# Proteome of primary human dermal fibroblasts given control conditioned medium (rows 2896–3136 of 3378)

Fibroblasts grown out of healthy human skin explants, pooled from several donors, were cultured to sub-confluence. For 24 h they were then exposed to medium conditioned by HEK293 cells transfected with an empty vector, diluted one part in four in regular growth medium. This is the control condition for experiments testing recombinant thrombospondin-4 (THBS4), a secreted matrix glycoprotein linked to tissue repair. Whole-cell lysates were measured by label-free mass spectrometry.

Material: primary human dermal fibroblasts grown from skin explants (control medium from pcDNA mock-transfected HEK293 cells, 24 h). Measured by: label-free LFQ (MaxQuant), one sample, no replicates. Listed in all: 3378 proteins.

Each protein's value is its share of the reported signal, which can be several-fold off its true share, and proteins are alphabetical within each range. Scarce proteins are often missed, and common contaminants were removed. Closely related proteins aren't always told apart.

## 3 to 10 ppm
{"Gene": "ABHD16A", "Protein": "Phosphatidylserine lipase ABHD16A"}
{"Gene": "ACBD6", "Protein": "Acyl-CoA-binding domain-containing protein 6"}
{"Gene": "ADO", "Protein": "2-aminoethanethiol dioxygenase"}
{"Gene": "AGPAT1", "Protein": "1-acyl-sn-glycerol-3-phosphate acyltransferase alpha"}
{"Gene": "AGTRAP", "Protein": "Type-1 angiotensin II receptor-associated protein"}
{"Gene": "AK6", "Protein": "Adenylate kinase isoenzyme 6"}
{"Gene": "AKAP13", "Protein": "A-kinase anchor protein 13"}
{"Gene": "ARMC1", "Protein": "Armadillo repeat-containing protein 1"}
{"Gene": "ASAP2", "Protein": "Arf-GAP with SH3 domain, ANK repeat and PH domain-containing protein 2"}
{"Gene": "ATG16L1", "Protein": "Autophagy-related protein 16-1"}
{"Gene": "ATG7", "Protein": "Ubiquitin-like modifier-activating enzyme ATG7"}
{"Gene": "ATP1B1", "Protein": "Sodium/potassium-transporting ATPase subunit beta-1"}
{"Gene": "AUP1", "Protein": "Lipid droplet-regulating VLDL assembly factor AUP1"}
{"Gene": "AVEN", "Protein": "Cell death regulator Aven"}
{"Gene": "BABAM1", "Protein": "BRISC and BRCA1-A complex member 1"}
{"Gene": "BCAS2", "Protein": "Pre-mRNA-splicing factor SPF27"}
{"Gene": "BCKDHB", "Protein": "2-oxoisovalerate dehydrogenase subunit beta, mitochondrial"}
{"Gene": "BET1", "Protein": "BET1 homolog"}
{"Gene": "BRCC3", "Protein": "Lys-63-specific deubiquitinase BRCC36"}
{"Gene": "BTN2A1", "Protein": "Butyrophilin subfamily 2 member A1"}
{"Gene": "C6orf120", "Protein": "UPF0669 protein C6orf120"}
{"Gene": "CACNA2D1", "Protein": "Voltage-dependent calcium channel subunit alpha-2/delta-1"}
{"Gene": "CAPN5", "Protein": "Calpain-5"}
{"Gene": "CC2D1B", "Protein": "Coiled-coil and C2 domain-containing protein 1B"}
{"Gene": "CD109", "Protein": "CD109 antigen"}
{"Gene": "CD2AP", "Protein": "CD2-associated protein"}
{"Gene": "CDC123", "Protein": "Translation initiation factor eIF2 assembly protein"}
{"Gene": "CDC16", "Protein": "Cell division cycle protein 16 homolog"}
{"Gene": "CDC42EP2", "Protein": "Cdc42 effector protein 2"}
{"Gene": "CDC5L", "Protein": "Cell division cycle 5-like protein"}
{"Gene": "CDK5", "Protein": "Cyclin-dependent kinase 5"}
{"Gene": "CDKN2AIP", "Protein": "CDKN2A-interacting protein"}
{"Gene": "CDKN2C", "Protein": "Cyclin-dependent kinase 4 inhibitor C"}
{"Gene": "CFDP1", "Protein": "Craniofacial development protein 1"}
{"Gene": "CHLSN", "Protein": "Protein cholesin"}
{"Gene": "COG2", "Protein": "Conserved oligomeric Golgi complex subunit 2"}
{"Gene": "COG4", "Protein": "Conserved oligomeric Golgi complex subunit 4"}
{"Gene": "COLEC12", "Protein": "Collectin-12"}
{"Gene": "CPT2", "Protein": "Carnitine O-palmitoyltransferase 2, mitochondrial"}
{"Gene": "CSNK1D", "Protein": "Casein kinase I isoform delta"}
{"Gene": "CTTNBP2NL", "Protein": "CTTNBP2 N-terminal-like protein"}
{"Gene": "CYLD", "Protein": "Ubiquitin carboxyl-terminal hydrolase CYLD"}
{"Gene": "CYP51A1", "Protein": "Lanosterol 14-alpha demethylase"}
{"Gene": "DHFR", "Protein": "Dihydrofolate reductase"}
{"Gene": "DIPK1A", "Protein": "Divergent protein kinase domain 1A"}
{"Gene": "DLG5", "Protein": "Disks large homolog 5"}
{"Gene": "DNAJB12", "Protein": "DnaJ homolog subfamily B member 12"}
{"Gene": "DOCK1", "Protein": "Dedicator of cytokinesis protein 1"}
{"Gene": "EDC3", "Protein": "Enhancer of mRNA-decapping protein 3"}
{"Gene": "EDEM3", "Protein": "ER degradation-enhancing alpha-mannosidase-like protein 3"}
{"Gene": "EHBP1L1", "Protein": "EH domain-binding protein 1-like protein 1"}
{"Gene": "ELMOD2", "Protein": "ELMO domain-containing protein 2"}
{"Gene": "EML1", "Protein": "Echinoderm microtubule-associated protein-like 1"}
{"Gene": "EML2", "Protein": "Echinoderm microtubule-associated protein-like 2"}
{"Gene": "EPHB4/EPHB3", "Protein": "Ephrin type-B receptor 4"}
{"Gene": "EPM2AIP1", "Protein": "EPM2A-interacting protein 1"}
{"Gene": "ERGIC3", "Protein": "Endoplasmic reticulum-Golgi intermediate compartment protein 3"}
{"Gene": "ERI3", "Protein": "ERI1 exoribonuclease 3"}
{"Gene": "FAM177A1", "Protein": "Protein FAM177A1"}
{"Gene": "FAM180A", "Protein": "Protein FAM180A"}
{"Gene": "FLOT2", "Protein": "Flotillin-2"}
{"Gene": "FMR1", "Protein": "Fragile X messenger ribonucleoprotein 1"}
{"Gene": "FOXK1", "Protein": "Forkhead box protein K1"}
{"Gene": "GALT", "Protein": "Galactose-1-phosphate uridylyltransferase"}
{"Gene": "GCSH", "Protein": "Glycine cleavage system H protein, mitochondrial"}
{"Gene": "GET4", "Protein": "Golgi to ER traffic protein 4 homolog"}
{"Gene": "GGA1", "Protein": "ADP-ribosylation factor-binding protein GGA1"}
{"Gene": "GID8", "Protein": "Glucose-induced degradation protein 8 homolog"}
{"Gene": "GIT1", "Protein": "ARF GTPase-activating protein GIT1"}
{"Gene": "GLT8D1", "Protein": "Glycosyltransferase 8 domain-containing protein 1"}
{"Gene": "GNPAT", "Protein": "Dihydroxyacetone phosphate acyltransferase"}
{"Gene": "GOLM2", "Protein": "Protein GOLM2"}
{"Gene": "GOSR1", "Protein": "Golgi SNAP receptor complex member 1"}
{"Gene": "GPAT4", "Protein": "Glycerol-3-phosphate acyltransferase 4"}
{"Gene": "GPR180", "Protein": "Integral membrane protein GPR180"}
{"Gene": "HARS2", "Protein": "Histidine--tRNA ligase, mitochondrial"}
{"Gene": "HLA-B", "Protein": "HLA class I histocompatibility antigen, B alpha chain"}
{"Gene": "HMGB3", "Protein": "High mobility group protein B3"}
{"Gene": "HMGN2", "Protein": "Non-histone chromosomal protein HMG-17"}
{"Gene": "ICMT", "Protein": "Protein-S-isoprenylcysteine O-methyltransferase"}
{"Gene": "IPO11", "Protein": "Importin-11"}
{"Gene": "IRF3", "Protein": "Interferon regulatory factor 3"}
{"Gene": "ITGA4", "Protein": "Integrin alpha-4"}
{"Gene": "IWS1", "Protein": "Protein IWS1 homolog"}
{"Gene": "KCTD10", "Protein": "BTB/POZ domain-containing adapter for CUL3-mediated RhoA degradation protein 3"}
{"Gene": "LACC1", "Protein": "Purine nucleoside phosphorylase LACC1"}
{"Gene": "LAMB1", "Protein": "Laminin subunit beta-1"}
{"Gene": "LARP4", "Protein": "La-related protein 4"}
{"Gene": "LDLR", "Protein": "Low-density lipoprotein receptor"}
{"Gene": "LDLRAP1", "Protein": "Low density lipoprotein receptor adapter protein 1"}
{"Gene": "LEMD2", "Protein": "LEM domain-containing protein 2"}
{"Gene": "LEMD3", "Protein": "Inner nuclear membrane protein Man1"}
{"Gene": "LIMS2", "Protein": "LIM and senescent cell antigen-like-containing domain protein 2"}
{"Gene": "LZTFL1", "Protein": "Leucine zipper transcription factor-like protein 1"}
{"Gene": "MCMBP", "Protein": "Mini-chromosome maintenance complex-binding protein"}
{"Gene": "MICU1", "Protein": "Calcium uptake protein 1, mitochondrial"}
{"Gene": "MID1", "Protein": "E3 ubiquitin-protein ligase Midline-1"}
{"Gene": "MRPL19", "Protein": "Large ribosomal subunit protein bL19m"}
{"Gene": "MRPL33", "Protein": "Large ribosomal subunit protein bL33m"}
{"Gene": "MRPL37", "Protein": "Large ribosomal subunit protein mL37"}
{"Gene": "MRPS17", "Protein": "Small ribosomal subunit protein uS17m"}
{"Gene": "MRPS2", "Protein": "Small ribosomal subunit protein uS2m"}
{"Gene": "MRPS21", "Protein": "Small ribosomal subunit protein bS21m"}
{"Gene": "MRPS26", "Protein": "Small ribosomal subunit protein mS26"}
{"Gene": "MTA2", "Protein": "Metastasis-associated protein MTA2"}
{"Gene": "MTHFD2", "Protein": "Bifunctional methylenetetrahydrofolate dehydrogenase/cyclohydrolase, mitochondrial"}
{"Gene": "MVB12A", "Protein": "Multivesicular body subunit 12A"}
{"Gene": "NAPRT", "Protein": "Nicotinate phosphoribosyltransferase"}
{"Gene": "NF2", "Protein": "Merlin"}
{"Gene": "NOMO2/NOMO3", "Protein": "BOS complex subunit NOMO2"}
{"Gene": "NT5C3A", "Protein": "Cytosolic 5'-nucleotidase 3A"}
{"Gene": "NUB1", "Protein": "NEDD8 ultimate buster 1"}
{"Gene": "NUDT18", "Protein": "8-oxo-dGDP phosphatase NUDT18"}
{"Gene": "NUP50", "Protein": "Nuclear pore complex protein Nup50"}
{"Gene": "ODR4", "Protein": "Protein odr-4 homolog"}
{"Gene": "OSBPL9", "Protein": "Oxysterol-binding protein-related protein 9"}
{"Gene": "OXR1", "Protein": "Oxidation resistance protein 1"}
{"Gene": "PAAF1", "Protein": "Proteasomal ATPase-associated factor 1"}
{"Gene": "PAM", "Protein": "Peptidyl-glycine alpha-amidating monooxygenase"}
{"Gene": "PDCL3", "Protein": "Phosducin-like protein 3"}
{"Gene": "PGAM5", "Protein": "Serine/threonine-protein phosphatase PGAM5, mitochondrial"}
{"Gene": "PKN1", "Protein": "Serine/threonine-protein kinase N1"}
{"Gene": "PLCG1", "Protein": "1-phosphatidylinositol 4,5-bisphosphate phosphodiesterase gamma-1"}
{"Gene": "PLRG1", "Protein": "Pleiotropic regulator 1"}
{"Gene": "PLSCR3", "Protein": "Phospholipid scramblase 3"}
{"Gene": "PMM1", "Protein": "Phosphomannomutase 1"}
{"Gene": "PPIP5K2", "Protein": "Inositol hexakisphosphate and diphosphoinositol-pentakisphosphate kinase 2"}
{"Gene": "PPP2R5C", "Protein": "Serine/threonine-protein phosphatase 2A 56 kDa regulatory subunit gamma isoform"}
{"Gene": "PRKACG", "Protein": "cAMP-dependent protein kinase catalytic subunit gamma"}
{"Gene": "PRNP", "Protein": "Major prion protein"}
{"Gene": "PRPF31", "Protein": "U4/U6 small nuclear ribonucleoprotein Prp31"}
{"Gene": "PRXL2C", "Protein": "Peroxiredoxin-like 2C"}
{"Gene": "PSIP1", "Protein": "PC4 and SFRS1-interacting protein"}
{"Gene": "PSMB10", "Protein": "Proteasome subunit beta type-10"}
{"Gene": "PSMG2", "Protein": "Proteasome assembly chaperone 2"}
{"Gene": "PTCD3", "Protein": "Small ribosomal subunit protein mS39"}
{"Gene": "PTEN", "Protein": "Phosphatidylinositol 3,4,5-trisphosphate 3-phosphatase and dual-specificity protein phosphatase PTEN"}
{"Gene": "PUDP", "Protein": "Pseudouridine-5'-phosphatase"}
{"Gene": "RAB12", "Protein": "Ras-related protein Rab-12"}
{"Gene": "RABEPK", "Protein": "Rab9 effector protein with kelch motifs"}
{"Gene": "RAE1", "Protein": "mRNA export factor RAE1"}
{"Gene": "RANBP9/RANBP10", "Protein": "Ran-binding protein 9"}
{"Gene": "RASA3", "Protein": "Ras GTPase-activating protein 3"}
{"Gene": "RBM25", "Protein": "RNA-binding protein 25"}
{"Gene": "RDH14", "Protein": "Retinol dehydrogenase 14"}
{"Gene": "RFC5", "Protein": "Replication factor C subunit 5"}
{"Gene": "RIN1", "Protein": "Ras and Rab interactor 1"}
{"Gene": "RIPK2", "Protein": "Receptor-interacting serine/threonine-protein kinase 2"}
{"Gene": "RNMT", "Protein": "mRNA cap guanine-N(7) methyltransferase"}
{"Gene": "RPRD1B", "Protein": "Regulation of nuclear pre-mRNA domain-containing protein 1B"}
{"Gene": "SAMD4B", "Protein": "Protein Smaug homolog 2"}
{"Gene": "SASH1", "Protein": "SAM and SH3 domain-containing protein 1"}
{"Gene": "SCOC", "Protein": "Short coiled-coil protein"}
{"Gene": "SCRN2", "Protein": "Secernin-2"}
{"Gene": "SEC14L2", "Protein": "SEC14-like protein 2"}
{"Gene": "SERPING1", "Protein": "Plasma protease C1 inhibitor"}
{"Gene": "SGCB", "Protein": "Beta-sarcoglycan"}
{"Gene": "SIRT2", "Protein": "NAD-dependent protein deacetylase sirtuin-2"}
{"Gene": "SLC12A9", "Protein": "Solute carrier family 12 member 9"}
{"Gene": "SLC4A4", "Protein": "Electrogenic sodium bicarbonate cotransporter 1"}
{"Gene": "SNU13", "Protein": "NHP2-like protein 1"}
{"Gene": "SNX21", "Protein": "Sorting nexin-21"}
{"Gene": "SOD3", "Protein": "Extracellular superoxide dismutase [Cu-Zn]"}
{"Gene": "SPECC1L", "Protein": "Cytospin-A"}
{"Gene": "STX16", "Protein": "Syntaxin-16"}
{"Gene": "SULF1", "Protein": "Extracellular sulfatase Sulf-1"}
{"Gene": "TAF15", "Protein": "TATA-binding protein-associated factor 2N"}
{"Gene": "TBC1D17", "Protein": "TBC1 domain family member 17"}
{"Gene": "TCF25", "Protein": "Ribosome quality control complex subunit TCF25"}
{"Gene": "TCP11L1", "Protein": "T-complex protein 11-like protein 1"}
{"Gene": "TEX264", "Protein": "Testis-expressed protein 264"}
{"Gene": "THBS2", "Protein": "Thrombospondin-2"}
{"Gene": "THUMPD3", "Protein": "tRNA (guanine(6)-N(2))-methyltransferase THUMP3"}
{"Gene": "TIMM10", "Protein": "Mitochondrial import inner membrane translocase subunit Tim10"}
{"Gene": "TIMP3", "Protein": "Metalloproteinase inhibitor 3"}
{"Gene": "TMEM245", "Protein": "Transmembrane protein 245"}
{"Gene": "TP53RK", "Protein": "EKC/KEOPS complex subunit TP53RK"}
{"Gene": "TRAPPC2B/TRAPPC2", "Protein": "Trafficking protein particle complex subunit 2B"}
{"Gene": "TRIM56", "Protein": "E3 ubiquitin-protein ligase TRIM56"}
{"Gene": "TRIP12", "Protein": "E3 ubiquitin-protein ligase TRIP12"}
{"Gene": "TTC39C", "Protein": "Tetratricopeptide repeat protein 39C"}
{"Gene": "TXNIP", "Protein": "Thioredoxin-interacting protein"}
{"Gene": "UBTF", "Protein": "Nucleolar transcription factor 1"}
{"Gene": "USE1", "Protein": "Vesicle transport protein USE1"}
{"Gene": "USP10", "Protein": "Ubiquitin carboxyl-terminal hydrolase 10"}
{"Gene": "USP4", "Protein": "Ubiquitin carboxyl-terminal hydrolase 4"}
{"Gene": "USP47", "Protein": "Ubiquitin carboxyl-terminal hydrolase 47"}
{"Gene": "USP8", "Protein": "Ubiquitin carboxyl-terminal hydrolase 8"}
{"Gene": "VAMP2", "Protein": "Vesicle-associated membrane protein 2"}
{"Gene": "VAV2", "Protein": "Guanine nucleotide exchange factor VAV2"}
{"Gene": "VIPAS39", "Protein": "Spermatogenesis-defective protein 39 homolog"}
{"Gene": "VTI1A", "Protein": "Vesicle transport through interaction with t-SNAREs homolog 1A"}
{"Gene": "YTHDC2", "Protein": "3'-5' RNA helicase YTHDC2"}
{"Gene": "ZC3HAV1L", "Protein": "Zinc finger CCCH-type antiviral protein 1-like"}
{"Gene": "ZFAND1", "Protein": "AN1-type zinc finger protein 1"}

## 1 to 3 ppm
{"Gene": "ARHGDIB", "Protein": "Rho GDP-dissociation inhibitor 2"}
{"Gene": "BICC1", "Protein": "Protein bicaudal C homolog 1"}
{"Gene": "C17orf75", "Protein": "Protein Njmu-R1"}
{"Gene": "CBX5", "Protein": "Chromobox protein homolog 5"}
{"Gene": "COA6", "Protein": "Cytochrome c oxidase assembly factor 6 homolog"}
{"Gene": "DCUN1D1", "Protein": "DCN1-like protein 1"}
{"Gene": "DOCK10", "Protein": "Dedicator of cytokinesis protein 10"}
{"Gene": "FHL3", "Protein": "Four and a half LIM domains protein 3"}
{"Gene": "FLYWCH2/FLYWCH1", "Protein": "FLYWCH family member 2"}
{"Gene": "FMN2", "Protein": "Formin-2"}
{"Gene": "GGCX", "Protein": "Vitamin K-dependent gamma-carboxylase"}
{"Gene": "GRWD1", "Protein": "Glutamate-rich WD repeat-containing protein 1"}
{"Gene": "HTRA2", "Protein": "Serine protease HTRA2, mitochondrial"}
{"Gene": "HYCC1", "Protein": "Hyccin"}
{"Gene": "LARP4B", "Protein": "La-related protein 4B"}
{"Gene": "LRSAM1", "Protein": "E3 ubiquitin-protein ligase LRSAM1"}
{"Gene": "LSM5", "Protein": "U6 snRNA-associated Sm-like protein LSm5"}
{"Gene": "MCL1", "Protein": "Induced myeloid leukemia cell differentiation protein Mcl-1"}
{"Gene": "MICALL1", "Protein": "MICAL-like protein 1"}
{"Gene": "MICOS13", "Protein": "MICOS complex subunit MIC13"}
{"Gene": "MOSPD2", "Protein": "Motile sperm domain-containing protein 2"}
{"Gene": "MRPL28", "Protein": "Large ribosomal subunit protein bL28m"}
{"Gene": "MVK", "Protein": "Mevalonate kinase"}
{"Gene": "MZT2A/MZT2B", "Protein": "Mitotic-spindle organizing protein 2A"}
{"Gene": "NDUFA3", "Protein": "NADH dehydrogenase [ubiquinone] 1 alpha subcomplex subunit 3"}
{"Gene": "NFS1", "Protein": "Cysteine desulfurase"}
{"Gene": "NSMAF", "Protein": "Protein FAN"}
{"Gene": "NUDT1", "Protein": "Oxidized purine nucleoside triphosphate hydrolase"}
{"Gene": "NUP188", "Protein": "Nucleoporin NUP188"}
{"Gene": "PAF1", "Protein": "RNA polymerase II-associated factor 1 homolog"}
{"Gene": "RAB4A", "Protein": "Ras-related protein Rab-4A"}
{"Gene": "RBM10", "Protein": "RNA-binding protein 10"}
{"Gene": "SIDT2", "Protein": "SID1 transmembrane family member 2"}
{"Gene": "SLC12A2", "Protein": "Solute carrier family 12 member 2"}
{"Gene": "SPRYD7", "Protein": "SPRY domain-containing protein 7"}
{"Gene": "TAB1", "Protein": "TGF-beta-activated kinase 1 and MAP3K7-binding protein 1"}
{"Gene": "TBCK", "Protein": "TBC domain-containing protein kinase-like protein"}
{"Gene": "TCAF1", "Protein": "TRPM8 channel-associated factor 1"}
{"Gene": "TGFBR2", "Protein": "TGF-beta receptor type-2"}
{"Gene": "TRA2A", "Protein": "Transformer-2 protein homolog alpha"}
{"Gene": "TRIAP1", "Protein": "TP53-regulated inhibitor of apoptosis 1"}
{"Gene": "TRIM32", "Protein": "E3 ubiquitin-protein ligase TRIM32"}
{"Gene": "UBE2E2/UBE2E1/UBE2E3", "Protein": "Ubiquitin-conjugating enzyme E2 E2"}
{"Gene": "XXYLT1", "Protein": "Xyloside xylosyltransferase 1"}
{"Gene": "ZFYVE21", "Protein": "Zinc finger FYVE domain-containing protein 21"}
{"Gene": "ZNF622", "Protein": "Cytoplasmic 60S subunit biogenesis factor ZNF622"}